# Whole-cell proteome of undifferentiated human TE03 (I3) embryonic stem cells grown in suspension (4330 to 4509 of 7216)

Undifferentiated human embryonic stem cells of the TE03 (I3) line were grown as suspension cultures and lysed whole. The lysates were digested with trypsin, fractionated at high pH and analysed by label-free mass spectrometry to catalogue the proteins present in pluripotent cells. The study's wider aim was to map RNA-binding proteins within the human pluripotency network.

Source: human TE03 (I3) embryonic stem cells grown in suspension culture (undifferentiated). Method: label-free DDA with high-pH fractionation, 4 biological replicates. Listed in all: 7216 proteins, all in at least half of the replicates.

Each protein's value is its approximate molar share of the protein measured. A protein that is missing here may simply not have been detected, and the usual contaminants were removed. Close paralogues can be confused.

| rank | gene | protein name | abundance (ppm) | seen in |
| --- | --- | --- | --- | --- |
| 4330 | FASTKD5 | FAST kinase domain-containing protein 5, mitochondrial | 9.4 | 4/4 |
| 4331 | ECSIT | Evolutionarily conserved signaling intermediate in Toll pathway, mitochondrial | 9.4 | 4/4 |
| 4332 | LTN1 | E3 ubiquitin-protein ligase listerin | 9.4 | 4/4 |
| 4333 | FAM133B/FAM133A | Protein FAM133B | 9.4 | 3/4 |
| 4334 | GPC3 | Glypican-3 | 9.4 | 4/4 |
| 4335 | SDF2 | Stromal cell-derived factor 2 | 9.4 | 4/4 |
| 4336 | SP3 | Transcription factor Sp3 | 9.4 | 4/4 |
| 4337 | STAM2 | Signal transducing adapter molecule 2 | 9.4 | 4/4 |
| 4338 | CBR4 | 3-oxoacyl-[acyl-carrier-protein] reductase | 9.4 | 4/4 |
| 4339 | ELOA | Elongin-A | 9.3 | 4/4 |
| 4340 | GNA11 | Guanine nucleotide-binding protein subunit alpha-11 | 9.3 | 4/4 |
| 4341 | DHRS13 | Dehydrogenase/reductase SDR family member 13 | 9.3 | 4/4 |
| 4342 | TAOK1 | Serine/threonine-protein kinase TAO1 | 9.3 | 4/4 |
| 4343 | TCF25 | Ribosome quality control complex subunit TCF25 | 9.3 | 4/4 |
| 4344 | CTU2 | Cytoplasmic tRNA 2-thiolation protein 2 | 9.3 | 4/4 |
| 4345 | GMEB1 | Glucocorticoid modulatory element-binding protein 1 | 9.3 | 4/4 |
| 4346 | NGLY1 | Peptide-N(4)-(N-acetyl-beta-glucosaminyl)asparagine amidase | 9.3 | 4/4 |
| 4347 | PSRC1 | Proline/serine-rich coiled-coil protein 1 | 9.3 | 4/4 |
| 4348 | TRAPPC13 | Trafficking protein particle complex subunit 13 | 9.3 | 4/4 |
| 4349 | DFFB | DNA fragmentation factor subunit beta | 9.3 | 4/4 |
| 4350 | LNPK | Endoplasmic reticulum junction formation protein lunapark | 9.3 | 4/4 |
| 4351 | PHYH | Phytanoyl-CoA dioxygenase, peroxisomal | 9.3 | 4/4 |
| 4352 | MTOR | Serine/threonine-protein kinase mTOR | 9.2 | 4/4 |
| 4353 | MIS18BP1 | Mis18-binding protein 1 | 9.2 | 4/4 |
| 4354 | NBAS | NBAS subunit of NRZ tethering complex | 9.2 | 4/4 |
| 4355 | SNX15 | Sorting nexin-15 | 9.2 | 4/4 |
| 4356 | FBP1 | Fructose-1,6-bisphosphatase 1 | 9.2 | 4/4 |
| 4357 | SLC27A3 | Long-chain fatty acid transport protein 3 | 9.2 | 4/4 |
| 4358 | MANBA | Beta-mannosidase | 9.2 | 4/4 |
| 4359 | ATG9A | Autophagy-related protein 9A | 9.2 | 4/4 |
| 4360 | MON2 | Protein MON2 homolog | 9.2 | 4/4 |
| 4361 | ZGPAT | Zinc finger CCCH-type with G patch domain-containing protein | 9.2 | 4/4 |
| 4362 | AGO1 | Protein argonaute-1 | 9.2 | 4/4 |
| 4363 | POFUT2 | GDP-fucose protein O-fucosyltransferase 2 | 9.2 | 4/4 |
| 4364 | WIPI2 | WD repeat domain phosphoinositide-interacting protein 2 | 9.2 | 4/4 |
| 4365 | DND1 | Dead end protein homolog 1 | 9.2 | 4/4 |
| 4366 | NAB2 | NGFI-A-binding protein 2 | 9.2 | 4/4 |
| 4367 | MAP4K3 | Mitogen-activated protein kinase kinase kinase kinase 3 | 9.1 | 4/4 |
| 4368 | GNPTG | N-acetylglucosamine-1-phosphotransferase subunit gamma | 9.1 | 4/4 |
| 4369 | KLRG2 | Killer cell lectin-like receptor subfamily G member 2 | 9.1 | 4/4 |
| 4370 | CASP8 | Caspase-8 | 9.1 | 4/4 |
| 4371 | MYO5A | Unconventional myosin-Va | 9.1 | 4/4 |
| 4372 | NR2F6 | Nuclear receptor subfamily 2 group F member 6 | 9.1 | 4/4 |
| 4373 | UTP23 | rRNA-processing protein UTP23 homolog | 9.1 | 4/4 |
| 4374 | TDRD3 | Tudor domain-containing protein 3 | 9.1 | 4/4 |
| 4375 | HTT | Huntingtin | 9.1 | 4/4 |
| 4376 | PIP4K2A | Phosphatidylinositol 5-phosphate 4-kinase type-2 alpha | 9.1 | 4/4 |
| 4377 | EIF4E2 | Eukaryotic translation initiation factor 4E type 2 | 9.1 | 4/4 |
| 4378 | CENPF | Centromere protein F | 9 | 4/4 |
| 4379 | CHST14 | Carbohydrate sulfotransferase 14 | 9 | 4/4 |
| 4380 | MRPL54 | Large ribosomal subunit protein mL54 | 9 | 4/4 |
| 4381 | KIF13B | Kinesin-like protein KIF13B | 9 | 4/4 |
| 4382 | RANBP10 | Ran-binding protein 10 | 9 | 4/4 |
| 4383 | CRELD2 | Protein disulfide isomerase CRELD2 | 9 | 4/4 |
| 4384 | NSUN4 | 5-cytosine rRNA methyltransferase NSUN4 | 9 | 4/4 |
| 4385 | JARID2 | Protein Jumonji | 9 | 4/4 |
| 4386 | COMMD7 | COMM domain-containing protein 7 | 8.9 | 4/4 |
| 4387 | DIAPH2 | Protein diaphanous homolog 2 | 8.9 | 4/4 |
| 4388 | PRMT6 | Protein arginine N-methyltransferase 6 | 8.9 | 4/4 |
| 4389 | ASCC2 | Activating signal cointegrator 1 complex subunit 2 | 8.9 | 4/4 |
| 4390 | COG6 | Conserved oligomeric Golgi complex subunit 6 | 8.9 | 4/4 |
| 4391 | POM121/POM121C | Nuclear envelope pore membrane protein POM 121 | 8.9 | 4/4 |
| 4392 | MCAM | Cell surface glycoprotein MUC18 | 8.9 | 4/4 |
| 4393 | ZNF451 | E3 SUMO-protein ligase ZNF451 | 8.9 | 4/4 |
| 4394 | HSPA4L | Heat shock 70 kDa protein 4L | 8.9 | 4/4 |
| 4395 | MELK | Maternal embryonic leucine zipper kinase | 8.9 | 4/4 |
| 4396 | KTI12 | Protein KTI12 homolog | 8.9 | 4/4 |
| 4397 | COQ7 | NADPH-dependent 3-demethoxyubiquinone 3-hydroxylase, mitochondrial | 8.9 | 4/4 |
| 4398 | PDCD2 | Programmed cell death protein 2 | 8.9 | 4/4 |
| 4399 | CNN1 | Calponin-1 | 8.9 | 4/4 |
| 4400 | PPM1F | Protein phosphatase 1F | 8.9 | 3/4 |
| 4401 | AAGAB | Alpha- and gamma-adaptin-binding protein p34 | 8.9 | 4/4 |
| 4402 | MBD1 | Methyl-CpG-binding domain protein 1 | 8.9 | 4/4 |
| 4403 | SUV39H1 | Histone-lysine N-methyltransferase SUV39H1 | 8.8 | 4/4 |
| 4404 | GBE1 | 1,4-alpha-glucan-branching enzyme | 8.8 | 4/4 |
| 4405 | SCAF1 | Splicing factor, arginine/serine-rich 19 | 8.8 | 4/4 |
| 4406 | VPS52 | Vacuolar protein sorting-associated protein 52 homolog | 8.8 | 4/4 |
| 4407 | PLEKHJ1 | Pleckstrin homology domain-containing family J member 1 | 8.8 | 4/4 |
| 4408 | EXD2 | Exonuclease 3'-5' domain-containing protein 2 | 8.8 | 4/4 |
| 4409 | SLC30A9 | Proton-coupled zinc antiporter SLC30A9, mitochondrial | 8.8 | 4/4 |
| 4410 | RALGPS2 | Ras-specific guanine nucleotide-releasing factor RalGPS2 | 8.8 | 4/4 |
| 4411 | RAB8B | Ras-related protein Rab-8B | 8.8 | 4/4 |
| 4412 | MUTYH | Adenine DNA glycosylase | 8.8 | 4/4 |
| 4413 | RNGTT | mRNA-capping enzyme | 8.8 | 4/4 |
| 4414 | TPD52L1 | Tumor protein D53 | 8.8 | 4/4 |
| 4415 | NCDN | Neurochondrin | 8.8 | 4/4 |
| 4416 | SFXN2 | Sideroflexin-2 | 8.8 | 4/4 |
| 4417 | CREM | cAMP-responsive element modulator | 8.8 | 4/4 |
| 4418 | ABI1 | Abl interactor 1 | 8.8 | 4/4 |
| 4419 | AFG2B | ATPase family gene 2 protein homolog B | 8.7 | 4/4 |
| 4420 | CRYZL1 | Quinone oxidoreductase-like protein 1 | 8.7 | 4/4 |
| 4421 | RFX5 | DNA-binding protein RFX5 | 8.7 | 4/4 |
| 4422 | ARMC9 | LisH domain-containing protein ARMC9 | 8.7 | 4/4 |
| 4423 | BPGM | Bisphosphoglycerate mutase | 8.7 | 4/4 |
| 4424 | TMEM147 | BOS complex subunit TMEM147 | 8.7 | 4/4 |
| 4425 | ANAPC13 | Anaphase-promoting complex subunit 13 | 8.7 | 3/4 |
| 4426 | HIP1R | Huntingtin-interacting protein 1-related protein | 8.7 | 4/4 |
| 4427 | pk | Protein kinase | 8.7 | 4/4 |
| 4428 | RFT1 | Man(5)GlcNAc(2)-PP-dolichol translocation protein RFT1 | 8.7 | 4/4 |
| 4429 | ZNHIT2 | Zinc finger HIT domain-containing protein 2 | 8.7 | 4/4 |
| 4430 | SEC11C | Signal peptidase complex catalytic subunit SEC11C | 8.7 | 3/4 |
| 4431 | RBM6 | RNA-binding protein 6 | 8.7 | 4/4 |
| 4432 | ITM2A | Integral membrane protein 2A | 8.7 | 4/4 |
| 4433 | ZC2HC1A | Zinc finger C2HC domain-containing protein 1A | 8.7 | 4/4 |
| 4434 | SLC7A1 | High affinity cationic amino acid transporter 1 | 8.7 | 4/4 |
| 4435 | ARL14EP | ARL14 effector protein | 8.7 | 4/4 |
| 4436 | TMEM242 | Transmembrane protein 242 | 8.6 | 3/4 |
| 4437 | SLC16A2 | Monocarboxylate transporter 8 | 8.6 | 4/4 |
| 4438 | TAF12 | Transcription initiation factor TFIID subunit 12 | 8.6 | 4/4 |
| 4439 | ZBTB25 | Zinc finger and BTB domain-containing protein 25 | 8.6 | 4/4 |
| 4440 | LRRN1 | Leucine-rich repeat neuronal protein 1 | 8.6 | 4/4 |
| 4441 | BAG4 | BAG family molecular chaperone regulator 4 | 8.6 | 4/4 |
| 4442 | NEMP1 | Nuclear envelope integral membrane protein 1 | 8.6 | 4/4 |
| 4443 | POLRMT | DNA-directed RNA polymerase, mitochondrial | 8.6 | 4/4 |
| 4444 | RPAP2 | Putative RNA polymerase II subunit B1 CTD phosphatase RPAP2 | 8.6 | 4/4 |
| 4445 | TCF7L1 | Transcription factor 7-like 1 | 8.6 | 4/4 |
| 4446 | ENPP1 | Ectonucleotide pyrophosphatase/phosphodiesterase family member 1 | 8.6 | 4/4 |
| 4447 | MED1 | Mediator of RNA polymerase II transcription subunit 1 | 8.6 | 4/4 |
| 4448 | NUDT12 | NAD-capped RNA hydrolase NUDT12 | 8.6 | 4/4 |
| 4449 | FHIP2A | FHF complex subunit HOOK interacting protein 2A | 8.6 | 4/4 |
| 4450 | KDM2B | Lysine-specific demethylase 2B | 8.6 | 4/4 |
| 4451 | BRD8 | Bromodomain-containing protein 8 | 8.6 | 4/4 |
| 4452 | CYTH2 | Cytohesin-2 | 8.6 | 4/4 |
| 4453 | TTC5 | Tetratricopeptide repeat protein 5 | 8.6 | 4/4 |
| 4454 | VWA5A | von Willebrand factor A domain-containing protein 5A | 8.6 | 4/4 |
| 4455 | CDC37L1 | Hsp90 co-chaperone Cdc37-like 1 | 8.6 | 4/4 |
| 4456 | TFIP11 | Tuftelin-interacting protein 11 | 8.5 | 4/4 |
| 4457 | NEDD1 | Protein NEDD1 | 8.5 | 4/4 |
| 4458 | NUB1 | NEDD8 ultimate buster 1 | 8.5 | 4/4 |
| 4459 | REPIN1 | DNA-binding protein REPIN1 | 8.5 | 4/4 |
| 4460 | CIB1 | Calcium and integrin-binding protein 1 | 8.5 | 4/4 |
| 4461 | WASHC4 | WASH complex subunit 4 | 8.5 | 4/4 |
| 4462 | GLTP | Glycolipid transfer protein | 8.5 | 4/4 |
| 4463 | PARD3 | Partitioning defective 3 homolog | 8.5 | 4/4 |
| 4464 | GNPAT | Dihydroxyacetone phosphate acyltransferase | 8.5 | 4/4 |
| 4465 | MOCS3 | Adenylyltransferase and sulfurtransferase MOCS3 | 8.5 | 4/4 |
| 4466 | TMEM245 | Transmembrane protein 245 | 8.5 | 4/4 |
| 4467 | BLOC1S4 | Biogenesis of lysosome-related organelles complex 1 subunit 4 | 8.5 | 4/4 |
| 4468 | DCP1B | mRNA-decapping enzyme 1B | 8.5 | 4/4 |
| 4469 | UNC93B1 | Protein unc-93 homolog B1 | 8.4 | 4/4 |
| 4470 | SLC25A21 | Mitochondrial 2-oxodicarboxylate carrier | 8.4 | 4/4 |
| 4471 | KIF15 | Kinesin-like protein KIF15 | 8.4 | 4/4 |
| 4472 | PTDSS2 | Phosphatidylserine synthase 2 | 8.4 | 4/4 |
| 4473 | P3H3 | Prolyl 3-hydroxylase 3 | 8.4 | 4/4 |
| 4474 | PHF21A | PHD finger protein 21A | 8.4 | 4/4 |
| 4475 | ANKMY2 | Ankyrin repeat and MYND domain-containing protein 2 | 8.4 | 4/4 |
| 4476 | DPCD | Protein DPCD | 8.4 | 4/4 |
| 4477 | NME7 | Nucleoside diphosphate kinase homolog 7 | 8.4 | 4/4 |
| 4478 | AMZ2 | Archaemetzincin-2 | 8.4 | 4/4 |
| 4479 | GTSE1 | G2 and S phase-expressed protein 1 | 8.4 | 4/4 |
| 4480 | HPGD | 15-hydroxyprostaglandin dehydrogenase [NAD(+)] | 8.4 | 4/4 |
| 4481 | SPAST | Spastin | 8.4 | 4/4 |
| 4482 | TTC19 | Tetratricopeptide repeat protein 19, mitochondrial | 8.4 | 4/4 |
| 4483 | ARHGAP12 | Rho GTPase-activating protein 12 | 8.4 | 4/4 |
| 4484 | B4GALT4 | Beta-1,4-galactosyltransferase 4 | 8.4 | 4/4 |
| 4485 | ASCC1 | Activating signal cointegrator 1 complex subunit 1 | 8.4 | 4/4 |
| 4486 | ID3 | DNA-binding protein inhibitor ID-3 | 8.4 | 3/4 |
| 4487 | USP22/USP27X | Ubiquitin carboxyl-terminal hydrolase 22 | 8.4 | 4/4 |
| 4488 | SIAH1 | E3 ubiquitin-protein ligase SIAH1 | 8.4 | 4/4 |
| 4489 | PHC1 | Polyhomeotic-like protein 1 | 8.3 | 4/4 |
| 4490 | CNNM3 | Metal transporter CNNM3 | 8.3 | 4/4 |
| 4491 | TIMELESS | Protein timeless homolog | 8.3 | 4/4 |
| 4492 | PRKAA1 | 5'-AMP-activated protein kinase catalytic subunit alpha-1 | 8.3 | 4/4 |
| 4493 | CCNL2 | Cyclin-L2 | 8.3 | 4/4 |
| 4494 | ATP2B1 | Plasma membrane calcium-transporting ATPase 1 | 8.3 | 4/4 |
| 4495 | DAPK3 | Death-associated protein kinase 3 | 8.3 | 4/4 |
| 4496 | ANKS1A | Ankyrin repeat and SAM domain-containing protein 1A | 8.3 | 4/4 |
| 4497 | HAUS1 | HAUS augmin-like complex subunit 1 | 8.3 | 4/4 |
| 4498 | CPS1 | Carbamoyl-phosphate synthase [ammonia], mitochondrial | 8.3 | 4/4 |
| 4499 | SYNE2 | Nesprin-2 | 8.3 | 4/4 |
| 4500 | AKT1S1 | Proline-rich AKT1 substrate 1 | 8.3 | 4/4 |
| 4501 | RAB4B | Ras-related protein Rab-4B | 8.3 | 4/4 |
| 4502 | PLA2G15 | Lysosomal phospholipase A and acyltransferase | 8.3 | 4/4 |
| 4503 | DHX33 | ATP-dependent RNA helicase DHX33 | 8.3 | 4/4 |
| 4504 | MMP15 | Matrix metalloproteinase-15 | 8.3 | 4/4 |
| 4505 | ANAPC1 | Anaphase-promoting complex subunit 1 | 8.3 | 4/4 |
| 4506 | UBE3D | E3 ubiquitin-protein ligase E3D | 8.3 | 4/4 |
| 4507 | LIMD1 | LIM domain-containing protein 1 | 8.2 | 4/4 |
| 4508 | TMEM201 | Transmembrane protein 201 | 8.2 | 4/4 |
| 4509 | WRNIP1 | ATPase WRNIP1 | 8.2 | 4/4 |